PE O-38:5

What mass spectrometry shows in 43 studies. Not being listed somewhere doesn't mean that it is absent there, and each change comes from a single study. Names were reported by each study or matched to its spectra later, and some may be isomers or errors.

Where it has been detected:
  blood plasma (Homo sapiens) — 7 studies
  liver (Mus musculus) — 5 studies
  blood plasma (Mus musculus) — 3 studies
  peritoneal macrophages (Mus musculus) — 2 studies
  bone marrow-derived macrophages (Mus musculus) — 2 studies
  blood plasma (Rattus norvegicus) — 2 studies
  blood plasma (Bos taurus) — 1 study
  follicular fluid (Bos taurus) — 1 study
  duodenum (Canis lupus familiaris) — 1 study
  ileum (Canis lupus familiaris) — 1 study
  subcutaneous adipose tissue (Homo sapiens) — 1 study
  visceral adipose tissue (Homo sapiens) — 1 study
  adipocytes (Homo sapiens) — 1 study
  urine (Homo sapiens) — 1 study
  K562 cells (Homo sapiens) — 1 study
  cerebrospinal fluid (Homo sapiens) — 1 study
  liver (Homo sapiens) — 1 study
  hepatocytes (Homo sapiens) — 1 study
  HCT116 cells (Homo sapiens) — 1 study
  brain organoids (Homo sapiens) — 1 study
  HEK293T cells (Homo sapiens) — 1 study
  blood serum (Homo sapiens) — 1 study
  frontal cortex (Homo sapiens) — 1 study
  HT-1080 cells (Homo sapiens) — 1 study
  juvenile whole animal (Metacarcinus magister) — 1 study
  whole animal (Metacarcinus magister) — 1 study
  adrenal gland (Mus musculus) — 1 study
  cecal contents (Mus musculus) — 1 study
  gastric antrum (Mus musculus) — 1 study
  gastric corpus (Mus musculus) — 1 study
  heart (Mus musculus) — 1 study
  epididymal adipose tissue (Mus musculus) — 1 study
  cerebral cortex (Mus musculus) — 1 study
  skeletal muscle (Mus musculus) — 1 study
  brain (Mus musculus) — 1 study
  spinal cord (Mus musculus) — 1 study
  blood serum (Mus musculus) — 1 study
  heart ventricle (Mus musculus) — 1 study
  mPDAC1 cells (Mus musculus) — 1 study
  pancreatic cancer cells (Mus musculus) — 1 study
  gastrocnemius muscle (Rattus norvegicus) — 1 study
  heart (Rattus norvegicus) — 1 study
  kidney (Rattus norvegicus) — 1 study
  lung (Rattus norvegicus) — 1 study
  liver (Rattus norvegicus) — 1 study

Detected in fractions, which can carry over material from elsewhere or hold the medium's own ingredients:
  blood plasma, HDL (Homo sapiens) — 1 study
  skeletal muscle, mitochondria (Homo sapiens) — 1 study
  frontal cortex, extracellular vesicles (Homo sapiens) — 1 study
  gastric antrum, isolated glands (Mus musculus) — 1 study
  gastric corpus, isolated glands (Mus musculus) — 1 study
  kidney cortex, mitochondria (Rattus norvegicus) — 1 study

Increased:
  alkylglycerol diet vs standard chow, in dilated cardiomyopathy — blood plasma of 26-week-old female mice — 6.1× (n=7)
  alkylglycerol diet vs standard chow, in non-transgenic mice — blood plasma of 26-week-old female mice — 5.6× (n=11)
  alkylglycerol diet vs standard chow, in dilated cardiomyopathy — blood plasma of 26-week-old male mice — 4.5× (n=8)
  outer layer of 3D spheroid vs 2D monolayer — human HCT 116 colon carcinoma cells — 1.8× (n=4)
  alkylglycerol diet vs standard chow, in dilated cardiomyopathy — ventricles of 26-week-old female mice — 4.1× (n=7)
  alkylglycerol diet vs standard chow, in non-transgenic mice — ventricles of 26-week-old female mice — 5.5× (n=11)
  alkylglycerol diet vs standard chow, in dilated cardiomyopathy — ventricles of 26-week-old male mice — 4.5× (n=8)
  alkylglycerol diet vs standard chow, in non-transgenic mice — ventricles of 26-week-old male mice — 3.5× (n=7)
  focal segmental glomerulosclerosis vs healthy — human urine — 2.4× (n=9)
  caPI3K transgene (homozygous) vs non-transgenic, females — ventricles of approximately 20-week-old female FVB/N mice — 1.5× (n=12)

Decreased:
  Sob-AM2 chow vs control chow in Cre-positive mice, 18 weeks after tamoxifen — serum of Plp1-iCKO-Myrf mice — 1.8× (n=8)
  alpha-eleostearic acid (50 uM, 24 h) vs vehicle, in RPMI — mouse pancreatic ductal adenocarcinoma mPDAC1 cells cultured in RPMI — 1.7× (n=3)
  alpha-eleostearic acid (50 uM, 24 h) vs vehicle, in TIFM plus arginine — mouse pancreatic ductal adenocarcinoma mPDAC1 cells cultured in TIFM supplemented with arginine (1.149 mM) — 1.6× (n=3)
  dnPI3K transgene (homozygous) vs non-transgenic, females — ventricles of approximately 20-week-old female FVB/N mice — 1.8× (n=11)
  dnPI3K transgene (heterozygous) vs non-transgenic, females — ventricles of approximately 20-week-old female FVB/N mice — 1.7× (n=10)
  dnPI3K transgene (homozygous) vs non-transgenic, males — ventricles of approximately 20-week-old male FVB/N mice — 1.7× (n=7)
  dnPI3K transgene (heterozygous) vs non-transgenic, males — ventricles of approximately 20-week-old male FVB/N mice — 1.6× (n=10)

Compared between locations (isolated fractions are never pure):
  bone marrow-derived macrophages vs resident peritoneal macrophages — Mus musculus — 1.5× higher (n=6)
  visceral vs subcutaneous adipose tissue — adipose tissue from colorectal cancer patients — 1.9× lower (n=59)